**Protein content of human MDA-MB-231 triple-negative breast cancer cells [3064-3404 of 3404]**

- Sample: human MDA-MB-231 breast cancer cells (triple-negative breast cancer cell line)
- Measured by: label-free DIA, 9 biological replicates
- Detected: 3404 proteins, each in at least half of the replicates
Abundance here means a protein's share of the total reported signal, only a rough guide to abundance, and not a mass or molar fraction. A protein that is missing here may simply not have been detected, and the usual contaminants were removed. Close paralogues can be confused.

HMOX1 (Heme oxygenase 1) [P09601]: 4.8 ppm; VAV2 (Guanine nucleotide exchange factor VAV2) [P52735]: 4.8 ppm; ACOT1 (Acyl-coenzyme A thioesterase 1) [Q86TX2]: 4.8 ppm; RDH13 (Retinol dehydrogenase 13) [Q8NBN7]: 4.8 ppm; SPECC1L (Cytospin-A) [Q69YQ0]: 4.8 ppm; ANKZF1 (tRNA endonuclease ANKZF1) [Q9H8Y5]: 4.8 ppm; NOL6 (Nucleolar protein 6) [Q9H6R4]: 4.7 ppm; NUDT19 (Acyl-coenzyme A diphosphatase NUDT19) [A8MXV4]: 4.7 ppm; GABARAPL2 (Gamma-aminobutyric acid receptor-associated protein-like 2) [P60520]: 4.7 ppm; TSC2 (Tuberin) [P49815]: 4.7 ppm; ALDH3A1 (Aldehyde dehydrogenase, dimeric NADP-preferring) [P30838]: 4.7 ppm; C8orf33 (UPF0488 protein C8orf33) [Q9H7E9]: 4.6 ppm; NDUFAF4 (NADH dehydrogenase [ubiquinone] 1 alpha subcomplex assembly factor 4) [Q9P032]: 4.6 ppm; IMP3 (U3 small nucleolar ribonucleoprotein protein IMP3) [Q9NV31]: 4.6 ppm.
DHX36 (ATP-dependent DNA/RNA helicase DHX36) [Q9H2U1]: 4.6 ppm; STMN3 (Stathmin-3) [Q9NZ72]: 4.6 ppm; MICAL1 ([F-actin]-monooxygenase MICAL1) [Q8TDZ2]: 4.6 ppm; BPNT2 (Golgi-resident adenosine 3',5'-bisphosphate 3'-phosphatase) [Q9NX62]: 4.5 ppm; SEC14L2 (SEC14-like protein 2) [O76054]: 4.5 ppm; MFSD1 (Lysosomal dipeptide transporter MFSD1) [Q9H3U5]: 4.5 ppm; MRPS14 (Small ribosomal subunit protein uS14m) [O60783]: 4.5 ppm; ASS1 (Argininosuccinate synthase) [P00966]: 4.5 ppm; MPZL1 (Myelin protein zero-like protein 1) [O95297]: 4.5 ppm; MOSPD1 (Motile sperm domain-containing protein 1) [Q9UJG1]: 4.5 ppm; EVPL (Envoplakin) [Q92817]: 4.4 ppm; GM2A (Ganglioside GM2 activator) [P17900]: 4.4 ppm; PLPP3 (Phospholipid phosphatase 3) [O14495]: 4.4 ppm; XPO4 (Exportin-4) [Q9C0E2]: 4.4 ppm.
UBE4B (Ubiquitin conjugation factor E4 B) [O95155]: 4.4 ppm; SIRT1 (NAD-dependent protein deacetylase sirtuin-1) [Q96EB6]: 4.4 ppm; SKIC2 (Superkiller complex protein 2) [Q15477]: 4.4 ppm; TRIM56 (E3 ubiquitin-protein ligase TRIM56) [Q9BRZ2]: 4.4 ppm; RRP8 (Ribosomal RNA-processing protein 8) [O43159]: 4.4 ppm; SNAPIN (SNARE-associated protein Snapin) [O95295]: 4.4 ppm; NME3 (Nucleoside diphosphate kinase 3) [Q13232]: 4.3 ppm; UBL7 (Ubiquitin-like protein 7) [Q96S82]: 4.3 ppm; ARFGEF3 (Brefeldin A-inhibited guanine nucleotide-exchange protein 3) [Q5TH69]: 4.3 ppm; SNUPN (Snurportin-1) [O95149]: 4.3 ppm; RTF1 (RNA polymerase-associated protein RTF1 homolog) [Q92541]: 4.3 ppm; HGSNAT (Heparan-alpha-glucosaminide N-acetyltransferase) [Q68CP4]: 4.3 ppm; UTP3 (Something about silencing protein 10) [Q9NQZ2]: 4.3 ppm; POP4 (Ribonuclease P protein subunit p29) [O95707]: 4.3 ppm.
CCDC134 (Coiled-coil domain-containing protein 134) [Q9H6E4]: 4.2 ppm; COL4A1 (Collagen alpha-1(IV) chain) [P02462]: 4.2 ppm; COL4A2 (Collagen alpha-2(IV) chain) [P08572]: 4.2 ppm; NAV1 (Neuron navigator 1) [Q8NEY1]: 4.2 ppm; MAP4K4 (Mitogen-activated protein kinase kinase kinase kinase 4) [O95819]: 4.2 ppm; MGAT1 (Alpha-1,3-mannosyl-glycoprotein 2-beta-N-acetylglucosaminyltransferase) [P26572]: 4.2 ppm; MISP (Mitotic interactor and substrate of PLK1) [Q8IVT2]: 4.1 ppm; PPIC (Peptidyl-prolyl cis-trans isomerase C) [P45877]: 4.1 ppm; FAHD1 (Oxaloacetate tautomerase FAHD1, mitochondrial) [Q6P587]: 4.1 ppm; CPVL (Probable serine carboxypeptidase CPVL) [Q9H3G5]: 4.1 ppm; CPSF1 (Cleavage and polyadenylation specificity factor subunit 1) [Q10570]: 4.1 ppm; AGAP3 (Arf-GAP with GTPase, ANK repeat and PH domain-containing protein 3) [Q96P47]: 4.1 ppm; PDE1C (Dual specificity calcium/calmodulin-dependent 3',5'-cyclic nucleotide phosphodiesterase 1C) [Q14123]: 4 ppm; MYO1E (Unconventional myosin-Ie) [Q12965]: 4 ppm.
FDXR (NADPH:adrenodoxin oxidoreductase, mitochondrial) [P22570]: 4 ppm; VPS13C (Intermembrane lipid transfer protein VPS13C) [Q709C8]: 4 ppm; WDR33 (pre-mRNA 3' end processing protein WDR33) [Q9C0J8]: 4 ppm; TIMM21 (Mitochondrial import inner membrane translocase subunit Tim21) [Q9BVV7]: 4 ppm; TXLNG (Gamma-taxilin) [Q9NUQ3]: 4 ppm; COL1A2 (Collagen alpha-2(I) chain) [P08123]: 4 ppm; COL17A1 (Collagen alpha-1(XVII) chain) [Q9UMD9]: 4 ppm; FBN1 (Fibrillin-1) [P35555]: 3.9 ppm; TP53I3 (Quinone oxidoreductase PIG3) [Q53FA7]: 3.9 ppm; NOP9 (Nucleolar protein 9) [Q86U38]: 3.9 ppm; SELENOF (Selenoprotein F) [O60613]: 3.9 ppm; ANKRD28 (Serine/threonine-protein phosphatase 6 regulatory ankyrin repeat subunit A) [O15084]: 3.9 ppm; C4A/C4B (Complement C4-A) [P0C0L4]: 3.9 ppm; PDIA5 (Protein disulfide-isomerase A5) [Q14554]: 3.9 ppm.
CLCC1 (Chloride channel CLIC-like protein 1) [Q96S66]: 3.9 ppm; FRG1 (Protein FRG1) [Q14331]: 3.9 ppm; RPF2 (Ribosome production factor 2 homolog) [Q9H7B2]: 3.8 ppm; RPL22L1 (Ribosomal protein eL22-like) [Q6P5R6]: 3.8 ppm; ZMYM3 (Zinc finger MYM-type protein 3) [Q14202]: 3.8 ppm; ARHGAP45 (Rho GTPase-activating protein 45) [Q92619]: 3.8 ppm; MICAL3 ([F-actin]-monooxygenase MICAL3) [Q7RTP6]: 3.8 ppm; SAMM50 (Sorting and assembly machinery component 50 homolog) [Q9Y512]: 3.8 ppm; TMEM70 (Transmembrane protein 70, mitochondrial) [Q9BUB7]: 3.8 ppm; SMURF2 (E3 ubiquitin-protein ligase SMURF2) [Q9HAU4]: 3.8 ppm; IMP4 (U3 small nucleolar ribonucleoprotein protein IMP4) [Q96G21]: 3.8 ppm; FBLIM1 (Filamin-binding LIM protein 1) [Q8WUP2]: 3.8 ppm; NCOA4 (Nuclear receptor coactivator 4) [Q13772]: 3.8 ppm; PPAN (Suppressor of SWI4 1 homolog) [Q9NQ55]: 3.8 ppm.
DCXR (L-xylulose reductase) [Q7Z4W1]: 3.8 ppm; ATAD3B (ATPase family AAA domain-containing protein 3B) [Q5T9A4]: 3.7 ppm; NDUFA13 (NADH dehydrogenase [ubiquinone] 1 alpha subcomplex subunit 13) [Q9P0J0]: 3.7 ppm; PTGFRN (Prostaglandin F2 receptor negative regulator) [Q9P2B2]: 3.7 ppm; SLC16A1 (Monocarboxylate transporter 1) [P53985]: 3.7 ppm; ALDH1L2 (Mitochondrial 10-formyltetrahydrofolate dehydrogenase) [Q3SY69]: 3.7 ppm; SRPK2 (SRSF protein kinase 2) [P78362]: 3.7 ppm; TNFAIP8 (Tumor necrosis factor alpha-induced protein 8) [O95379]: 3.7 ppm; GLUL (Glutamine synthetase) [P15104]: 3.7 ppm; RASAL2 (Ras GTPase-activating protein nGAP) [Q9UJF2]: 3.7 ppm; SIRPA (Tyrosine-protein phosphatase non-receptor type substrate 1) [P78324]: 3.7 ppm; SUMF1 (Formylglycine-generating enzyme) [Q8NBK3]: 3.7 ppm; PPIG (Peptidyl-prolyl cis-trans isomerase G) [Q13427]: 3.7 ppm; SKIC8 (Superkiller complex protein 8) [Q9GZS3]: 3.6 ppm.
VSNL1 (Visinin-like protein 1) [P62760]: 3.6 ppm; DTX3L (E3 ubiquitin-protein ligase DTX3L) [Q8TDB6]: 3.6 ppm; SPON2 (Spondin-2) [Q9BUD6]: 3.6 ppm; PLEKHF1 (Pleckstrin homology domain-containing family F member 1) [Q96S99]: 3.6 ppm; UGGT2 (UDP-glucose:glycoprotein glucosyltransferase 2) [Q9NYU1]: 3.6 ppm; THY1 (Thy-1 membrane glycoprotein) [P04216]: 3.6 ppm; NMNAT1 (Nicotinamide/nicotinic acid mononucleotide adenylyltransferase 1) [Q9HAN9]: 3.6 ppm; MAOA (Amine oxidase [flavin-containing] A) [P21397]: 3.6 ppm; RB1CC1 (RB1-inducible coiled-coil protein 1) [Q8TDY2]: 3.6 ppm; TNC (Tenascin) [P24821]: 3.6 ppm; ETFDH (Electron transfer flavoprotein-ubiquinone oxidoreductase, mitochondrial) [Q16134]: 3.6 ppm; UCHL1 (Ubiquitin carboxyl-terminal hydrolase isozyme L1) [P09936]: 3.6 ppm; PLA2G4A (Cytosolic phospholipase A2) [P47712]: 3.5 ppm; TNIP1 (TNFAIP3-interacting protein 1) [Q15025]: 3.5 ppm.
DAB2 (Disabled homolog 2) [P98082]: 3.5 ppm; POGZ (Pogo transposable element with ZNF domain) [Q7Z3K3]: 3.5 ppm; NFATC4 (Nuclear factor of activated T-cells, cytoplasmic 4) [Q14934]: 3.5 ppm; NCAM2 (Neural cell adhesion molecule 2) [O15394]: 3.5 ppm; FERMT1 (Fermitin family homolog 1) [Q9BQL6]: 3.5 ppm; CRELD2 (Protein disulfide isomerase CRELD2) [Q6UXH1]: 3.5 ppm; BCL9L (B-cell CLL/lymphoma 9-like protein) [Q86UU0]: 3.5 ppm; ALG9 (Alpha-1,2-mannosyltransferase ALG9) [Q9H6U8]: 3.5 ppm; CDK4 (Cyclin-dependent kinase 4) [P11802]: 3.5 ppm; EPHA4 (Ephrin type-A receptor 4) [P54764]: 3.5 ppm; SARG (Specifically androgen-regulated gene protein) [Q9BW04]: 3.5 ppm; AQR (RNA helicase aquarius) [O60306]: 3.5 ppm; THBS3 (Thrombospondin-3) [P49746]: 3.5 ppm; REPIN1 (DNA-binding protein REPIN1) [Q9BWE0]: 3.5 ppm.
NFKBIB (NF-kappa-B inhibitor beta) [Q15653]: 3.5 ppm; DDR2 (Discoidin domain-containing receptor 2) [Q16832]: 3.4 ppm; C3 (Complement C3) [P01024]: 3.4 ppm; METTL1 (tRNA (guanine-N(7)-)-methyltransferase) [Q9UBP6]: 3.4 ppm; SLC25A12 (Electrogenic aspartate/glutamate antiporter SLC25A12, mitochondrial) [O75746]: 3.4 ppm; CRIP2 (Cysteine-rich protein 2) [P52943]: 3.4 ppm; TATDN1 (Deoxyribonuclease TATDN1) [Q6P1N9]: 3.4 ppm; CA2 (Carbonic anhydrase 2) [P00918]: 3.4 ppm; KYNU (Kynureninase) [Q16719]: 3.4 ppm; FNDC3A (Fibronectin type-III domain-containing protein 3A) [Q9Y2H6]: 3.4 ppm; MAN1B1 (Endoplasmic reticulum mannosyl-oligosaccharide 1,2-alpha-mannosidase) [Q9UKM7]: 3.4 ppm; RPRD1A (Regulation of nuclear pre-mRNA domain-containing protein 1A) [Q96P16]: 3.4 ppm; MDK (Midkine) [P21741]: 3.4 ppm; ACSF3 (Malonate--CoA ligase ACSF3, mitochondrial) [Q4G176]: 3.4 ppm.
NAPRT (Nicotinate phosphoribosyltransferase) [Q6XQN6]: 3.4 ppm; CDKN2A (Cyclin-dependent kinase inhibitor 2A) [P42771]: 3.4 ppm; H1-3 (Histone H1.3) [P16402]: 3.4 ppm; P3H3 (Prolyl 3-hydroxylase 3) [Q8IVL6]: 3.4 ppm; PRUNE2 (Protein prune homolog 2) [Q8WUY3]: 3.4 ppm; GHDC (GH3 domain-containing protein) [Q8N2G8]: 3.4 ppm; LRWD1 (Leucine-rich repeat and WD repeat-containing protein 1) [Q9UFC0]: 3.4 ppm; NFIB (Nuclear factor 1 B-type) [O00712]: 3.3 ppm; FAM83H (Protein FAM83H) [Q6ZRV2]: 3.3 ppm; NUMBL (Numb-like protein) [Q9Y6R0]: 3.3 ppm; LAD1 (Ladinin-1) [O00515]: 3.3 ppm; TIA1 (Cytotoxic granule associated RNA binding protein TIA1) [P31483]: 3.3 ppm; BCKDHA (2-oxoisovalerate dehydrogenase subunit alpha, mitochondrial) [P12694]: 3.3 ppm; HSD17B8 ((3R)-3-hydroxyacyl-CoA dehydrogenase) [Q92506]: 3.3 ppm.
NFX1 (Transcriptional repressor NF-X1) [Q12986]: 3.3 ppm; SIL1 (Nucleotide exchange factor SIL1) [Q9H173]: 3.3 ppm; TRPS1 (Zinc finger transcription factor Trps1) [Q9UHF7]: 3.3 ppm; USP47 (Ubiquitin carboxyl-terminal hydrolase 47) [Q96K76]: 3.3 ppm; COL5A2 (Collagen alpha-2(V) chain) [P05997]: 3.3 ppm; ASAP1 (Arf-GAP with SH3 domain, ANK repeat and PH domain-containing protein 1) [Q9ULH1]: 3.3 ppm; IRF6 (Interferon regulatory factor 6) [O14896]: 3.3 ppm; HRH1 (Histamine H1 receptor) [P35367]: 3.2 ppm; NIPSNAP2 (Protein NipSnap homolog 2) [O75323]: 3.2 ppm; SERPINE2 (Glia-derived nexin) [P07093]: 3.2 ppm; CNOT9 (CCR4-NOT transcription complex subunit 9) [Q92600]: 3.2 ppm; ACAP2 (Arf-GAP with coiled-coil, ANK repeat and PH domain-containing protein 2) [Q15057]: 3.2 ppm; RSF1 (Remodeling and spacing factor 1) [Q96T23]: 3.2 ppm; MYO1D (Unconventional myosin-Id) [O94832]: 3.2 ppm.
NDUFA12 (NADH dehydrogenase [ubiquinone] 1 alpha subcomplex subunit 12) [Q9UI09]: 3.2 ppm; SMARCD1 (SWI/SNF-related matrix-associated actin-dependent regulator of chromatin subfamily D member 1) [Q96GM5]: 3.2 ppm; EEFSEC (Selenocysteine-specific elongation factor) [P57772]: 3.2 ppm; FKBP15 (FK506-binding protein 15) [Q5T1M5]: 3.2 ppm; MMAB (Corrinoid adenosyltransferase MMAB) [Q96EY8]: 3.2 ppm; PLIN2 (Perilipin-2) [Q99541]: 3.2 ppm; ANK1 (Ankyrin-1) [P16157]: 3.2 ppm; ESRP2 (Epithelial splicing regulatory protein 2) [Q9H6T0]: 3.2 ppm; CERT1 (Ceramide transfer protein) [Q9Y5P4]: 3.1 ppm; TNS4 (Tensin-4) [Q8IZW8]: 3.1 ppm; SKIC3 (Superkiller complex protein 3) [Q6PGP7]: 3.1 ppm; SMAD1 (Mothers against decapentaplegic homolog 1) [Q15797]: 3.1 ppm; ERGIC2 (Endoplasmic reticulum-Golgi intermediate compartment protein 2) [Q96RQ1]: 3.1 ppm; SLC12A2 (Solute carrier family 12 member 2) [P55011]: 3.1 ppm.
VWA8 (von Willebrand factor A domain-containing protein 8) [A3KMH1]: 3.1 ppm; SECTM1 (Secreted and transmembrane protein 1) [Q8WVN6]: 3.1 ppm; FKBP11 (Peptidyl-prolyl cis-trans isomerase FKBP11) [Q9NYL4]: 3.1 ppm; GPRIN1 (G protein-regulated inducer of neurite outgrowth 1) [Q7Z2K8]: 3.1 ppm; RABEPK (Rab9 effector protein with kelch motifs) [Q7Z6M1]: 3.1 ppm; MAP3K20 (Mitogen-activated protein kinase kinase kinase 20) [Q9NYL2]: 3.1 ppm; CDH2 (Cadherin-2) [P19022]: 3.1 ppm; CSPG4 (Chondroitin sulfate proteoglycan 4) [Q6UVK1]: 3.1 ppm; GJA1 (Gap junction alpha-1 protein) [P17302]: 3.1 ppm; COL5A1 (Collagen alpha-1(V) chain) [P20908]: 3.1 ppm; TNFAIP2 (Tumor necrosis factor alpha-induced protein 2) [Q03169]: 3 ppm; DGKA (Diacylglycerol kinase alpha) [P23743]: 3 ppm; WASH6P (WAS protein family homolog 6) [Q9NQA3]: 3 ppm; CASP1 (Caspase-1) [P29466]: 3 ppm.
IQGAP2 (Ras GTPase-activating-like protein IQGAP2) [Q13576]: 3 ppm; HMGN5 (High mobility group nucleosome-binding domain-containing protein 5) [P82970]: 3 ppm; ABCB10 (ATP-binding cassette sub-family B member 10, mitochondrial) [Q9NRK6]: 3 ppm; SLC38A1 (Sodium-coupled neutral amino acid symporter 1) [Q9H2H9]: 3 ppm; RIOK2 (Serine/threonine-protein kinase RIO2) [Q9BVS4]: 3 ppm; NCAM1 (Neural cell adhesion molecule 1) [P13591]: 3 ppm; CNTNAP1 (Contactin-associated protein 1) [P78357]: 3 ppm; DPCD (Protein DPCD) [Q9BVM2]: 3 ppm; MFF (Mitochondrial fission factor) [Q9GZY8]: 3 ppm; TRIP12 (E3 ubiquitin-protein ligase TRIP12) [Q14669]: 3 ppm; CES2 (Cocaine esterase) [O00748]: 3 ppm; PTPRK (Receptor-type tyrosine-protein phosphatase kappa) [Q15262]: 3 ppm; TRIM29 (Tripartite motif-containing protein 29) [Q14134]: 3 ppm; THAP12 (52 kDa repressor of the inhibitor of the protein kinase) [O43422]: 3 ppm.
LAMC2 (Laminin subunit gamma-2) [Q13753]: 3 ppm; PXDN (Peroxidasin homolog) [Q92626]: 3 ppm; PALM (Paralemmin-1) [O75781]: 2.9 ppm; GRB10 (Growth factor receptor-bound protein 10) [Q13322]: 2.9 ppm; CORO1A (Coronin-1A) [P31146]: 2.9 ppm; TRAFD1 (TRAF-type zinc finger domain-containing protein 1) [O14545]: 2.9 ppm; MX1 (Interferon-induced GTP-binding protein Mx1) [P20591]: 2.9 ppm; CENPV (Centromere protein V) [Q7Z7K6]: 2.9 ppm; COL3A1 (Collagen alpha-1(III) chain) [P02461]: 2.9 ppm; NF2 (Merlin) [P35240]: 2.9 ppm; SBSPON (Somatomedin-B and thrombospondin type-1 domain-containing protein) [Q8IVN8]: 2.9 ppm; TOR1A (Torsin-1A) [O14656]: 2.9 ppm; FBXO22 (F-box only protein 22) [Q8NEZ5]: 2.9 ppm; DCLK1 (Serine/threonine-protein kinase DCLK1) [O15075]: 2.9 ppm.
PHACTR4 (Phosphatase and actin regulator 4) [Q8IZ21]: 2.9 ppm; WASHC5 (WASH complex subunit 5) [Q12768]: 2.9 ppm; MTAP (S-methyl-5'-thioadenosine phosphorylase) [Q13126]: 2.9 ppm; SYNC (Syncoilin) [Q9H7C4]: 2.9 ppm; EXD2 (Exonuclease 3'-5' domain-containing protein 2) [Q9NVH0]: 2.9 ppm; APOOL (MICOS complex subunit MIC27) [Q6UXV4]: 2.9 ppm; FAS (Tumor necrosis factor receptor superfamily member 6) [P25445]: 2.9 ppm; CLMP (CXADR-like membrane protein) [Q9H6B4]: 2.9 ppm; FGF2 (Fibroblast growth factor 2) [P09038]: 2.8 ppm; SPARC (SPARC) [P09486]: 2.8 ppm; NDUFV3 (NADH dehydrogenase [ubiquinone] flavoprotein 3, mitochondrial) [P56181]: 2.8 ppm; PCCA (Propionyl-CoA carboxylase alpha chain, mitochondrial) [P05165]: 2.8 ppm; PAK4 (Serine/threonine-protein kinase PAK 4) [O96013]: 2.8 ppm; GPC6 (Glypican-6) [Q9Y625]: 2.8 ppm.
KIAA1671 (Uncharacterized protein KIAA1671) [Q9BY89]: 2.8 ppm; CD70 (CD70 antigen) [P32970]: 2.8 ppm; AARS2 (Alanine--tRNA ligase, mitochondrial) [Q5JTZ9]: 2.8 ppm; FBLN2 (Fibulin-2) [P98095]: 2.8 ppm; CBS (Cystathionine beta-synthase) [P35520]: 2.8 ppm; PPOX (Protoporphyrinogen oxidase) [P50336]: 2.8 ppm; LYPLAL1 (Lysophospholipase-like protein 1) [Q5VWZ2]: 2.8 ppm; RIOK1 (Serine/threonine-protein kinase RIO1) [Q9BRS2]: 2.7 ppm; HOMER3 (Homer protein homolog 3) [Q9NSC5]: 2.7 ppm; SNTB1 (Beta-1-syntrophin) [Q13884]: 2.7 ppm; SH3PXD2B (SH3 and PX domain-containing protein 2B) [A1X283]: 2.7 ppm; BCS1L (Mitochondrial chaperone BCS1) [Q9Y276]: 2.7 ppm; PCCB (Propionyl-CoA carboxylase beta chain, mitochondrial) [P05166]: 2.7 ppm; MAK16 (Protein MAK16 homolog) [Q9BXY0]: 2.7 ppm.
FSD1 (Fibronectin type III and SPRY domain-containing protein 1) [Q9BTV5]: 2.7 ppm; FKBP10 (Peptidyl-prolyl cis-trans isomerase FKBP10) [Q96AY3]: 2.7 ppm; CLU (Clusterin) [P10909]: 2.7 ppm; MICALL1 (MICAL-like protein 1) [Q8N3F8]: 2.7 ppm; ERF (ETS domain-containing transcription factor ERF) [P50548]: 2.7 ppm; ACTA2/ACTC1 (Actin, aortic smooth muscle) [P62736]: 2.7 ppm; COL15A1 (Collagen alpha-1(XV) chain) [P39059]: 2.7 ppm; MUC1 (Mucin-1) [P15941]: 2.7 ppm; ALOX15B (Polyunsaturated fatty acid lipoxygenase ALOX15B) [O15296]: 2.6 ppm; DNAJC21 (DnaJ homolog subfamily C member 21) [Q5F1R6]: 2.6 ppm; DHODH (Dihydroorotate dehydrogenase (quinone), mitochondrial) [Q02127]: 2.6 ppm; SLC26A2 (Sulfate transporter) [P50443]: 2.6 ppm; EFEMP1 (EGF-containing fibulin-like extracellular matrix protein 1) [Q12805]: 2.6 ppm; KPNA4 (Importin subunit alpha-3) [O00629]: 2.6 ppm.
ZNF638 (Zinc finger protein 638) [Q14966]: 2.5 ppm; PDLIM3 (PDZ and LIM domain protein 3) [Q53GG5]: 2.5 ppm; ISOC1 (Isochorismatase domain-containing protein 1) [Q96CN7]: 2.5 ppm; ZC2HC1A (Zinc finger C2HC domain-containing protein 1A) [Q96GY0]: 2.5 ppm; CAMK4 (Calcium/calmodulin-dependent protein kinase type IV) [Q16566]: 2.5 ppm; MDC1 (Mediator of DNA damage checkpoint protein 1) [Q14676]: 2.5 ppm; CD109 (CD109 antigen) [Q6YHK3]: 2.5 ppm; THBS2 (Thrombospondin-2) [P35442]: 2.5 ppm; SLC12A4 (Solute carrier family 12 member 4) [Q9UP95]: 2.5 ppm; GGACT (Gamma-glutamylaminecyclotransferase) [Q9BVM4]: 2.5 ppm; SCPEP1 (Retinoid-inducible serine carboxypeptidase) [Q9HB40]: 2.5 ppm; IL1RN (Interleukin-1 receptor antagonist protein) [P18510]: 2.5 ppm; L3HYPDH (Trans-3-hydroxy-L-proline dehydratase) [Q96EM0]: 2.5 ppm; CA4 (Carbonic anhydrase 4) [P22748]: 2.5 ppm.
BCAS2 (Pre-mRNA-splicing factor SPF27) [O75934]: 2.4 ppm; NDUFA11 (NADH dehydrogenase [ubiquinone] 1 alpha subcomplex subunit 11) [Q86Y39]: 2.4 ppm; SGTB (Small glutamine-rich tetratricopeptide repeat-containing protein beta) [Q96EQ0]: 2.4 ppm; EPPK1 (Epiplakin) [P58107]: 2.4 ppm; GAK (Cyclin-G-associated kinase) [O14976]: 2.4 ppm; RFX5 (DNA-binding protein RFX5) [P48382]: 2.4 ppm; DPYSL3 (Dihydropyrimidinase-related protein 3) [Q14195]: 2.4 ppm; LAMB2 (Laminin subunit beta-2) [P55268]: 2.4 ppm; SLC4A7 (Sodium bicarbonate cotransporter 3) [Q9Y6M7]: 2.3 ppm; ZC3HC1 (Zinc finger C3HC-type protein 1) [Q86WB0]: 2.3 ppm; PTGR3 (Prostaglandin reductase 3) [Q8N4Q0]: 2.3 ppm; STAU2 (Double-stranded RNA-binding protein Staufen homolog 2) [Q9NUL3]: 2.3 ppm; ATG5 (Autophagy protein 5) [Q9H1Y0]: 2.3 ppm; PIP4K2B (Phosphatidylinositol 5-phosphate 4-kinase type-2 beta) [P78356]: 2.2 ppm.
P3H4 (Endoplasmic reticulum protein SC65) [Q92791]: 2.2 ppm; PPIP5K2 (Inositol hexakisphosphate and diphosphoinositol-pentakisphosphate kinase 2) [O43314]: 2.2 ppm; CUEDC2 (CUE domain-containing protein 2) [Q9H467]: 2.2 ppm; NCOR1 (Nuclear receptor corepressor 1) [O75376]: 2.2 ppm; TRMT1L (tRNA (guanine(27)-N(2))-dimethyltransferase) [Q7Z2T5]: 2.2 ppm; PLAT (Tissue-type plasminogen activator) [P00750]: 2.1 ppm; TRNT1 (CCA tRNA nucleotidyltransferase 1, mitochondrial) [Q96Q11]: 2.1 ppm; ZFYVE1 (Zinc finger FYVE domain-containing protein 1) [Q9HBF4]: 2.1 ppm; BAZ2A (Bromodomain adjacent to zinc finger domain protein 2A) [Q9UIF9]: 2.1 ppm; BAG5 (BAG family molecular chaperone regulator 5) [Q9UL15]: 2 ppm; FASTKD5 (FAST kinase domain-containing protein 5, mitochondrial) [Q7L8L6]: 2 ppm; GALNT6 (Polypeptide N-acetylgalactosaminyltransferase 6) [Q8NCL4]: 2 ppm; GTF3C5 (General transcription factor 3C polypeptide 5) [Q9Y5Q8]: 2 ppm; ARID1A (AT-rich interactive domain-containing protein 1A) [O14497]: 2 ppm.
TLN2 (Talin-2) [Q9Y4G6]: 2 ppm; ASPSCR1 (Tether containing UBX domain for GLUT4) [Q9BZE9]: 2 ppm; COQ9 (Ubiquinone biosynthesis protein COQ9, mitochondrial) [O75208]: 1.9 ppm; MFN2 (Mitofusin-2) [O95140]: 1.9 ppm; BPGM (Bisphosphoglycerate mutase) [P07738]: 1.9 ppm; INTS3 (Integrator complex subunit 3) [Q68E01]: 1.9 ppm; AATF (Protein AATF) [Q9NY61]: 1.9 ppm; PHF3 (PHD finger protein 3) [Q92576]: 1.8 ppm; DLGAP5 (Disks large-associated protein 5) [Q15398]: 1.8 ppm; ADAM15 (Disintegrin and metalloproteinase domain-containing protein 15) [Q13444]: 1.8 ppm; DIAPH3 (Protein diaphanous homolog 3) [Q9NSV4]: 1.8 ppm; HTRA1 (Serine protease HTRA1) [Q92743]: 1.8 ppm; TMX4 (Thioredoxin-related transmembrane protein 4) [Q9H1E5]: 1.8 ppm; MAEA (E3 ubiquitin-protein transferase MAEA) [Q7L5Y9]: 1.8 ppm.
EML3 (Echinoderm microtubule-associated protein-like 3) [Q32P44]: 1.8 ppm; AVEN (Cell death regulator Aven) [Q9NQS1]: 1.7 ppm; SIRT5 (NAD-dependent protein deacylase sirtuin-5, mitochondrial) [Q9NXA8]: 1.7 ppm; ANKHD1 (Ankyrin repeat and KH domain-containing protein 1) [Q8IWZ3]: 1.7 ppm; C1orf174 (UPF0688 protein C1orf174) [Q8IYL3]: 1.7 ppm; CNOT2 (CCR4-NOT transcription complex subunit 2) [Q9NZN8]: 1.6 ppm; WDR48 (WD repeat-containing protein 48) [Q8TAF3]: 1.6 ppm; KIRREL1 (Kin of IRRE-like protein 1) [Q96J84]: 1.4 ppm; GYS1 (Glycogen [starch] synthase, muscle) [P13807]: 1.4 ppm; IRF2BPL (Probable E3 ubiquitin-protein ligase IRF2BPL) [Q9H1B7]: 1.4 ppm; NEMF (Ribosome quality control complex subunit NEMF) [O60524]: 1.3 ppm; CDS2 (Phosphatidate cytidylyltransferase 2) [O95674]: 1.3 ppm; EDC3 (Enhancer of mRNA-decapping protein 3) [Q96F86]: 1.3 ppm; GPATCH8 (G patch domain-containing protein 8) [Q9UKJ3]: 1.3 ppm.
PJA2 (E3 ubiquitin-protein ligase Praja-2) [O43164]: 1.2 ppm; CBLL1 (E3 ubiquitin-protein ligase Hakai) [Q75N03]: 1.1 ppm; MED1 (Mediator of RNA polymerase II transcription subunit 1) [Q15648]: 0.88 ppm; CRIM1 (Cysteine-rich motor neuron 1 protein) [Q9NZV1]: 0.87 ppm; UTP6 (U3 small nucleolar RNA-associated protein 6 homolog) [Q9NYH9]: 0.76 ppm.